Mytilus galloprovincialis MGAL_10B044863 Small ribosomal subunit protein uS4

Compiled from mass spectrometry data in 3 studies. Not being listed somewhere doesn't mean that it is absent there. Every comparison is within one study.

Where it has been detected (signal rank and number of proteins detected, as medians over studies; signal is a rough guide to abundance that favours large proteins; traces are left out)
- oocytes | rank 180 of 2700 (1 study)
- gill | rank 370 of 3600 (1 study)
- hemocytes | rank 210 of 1100 (1 study)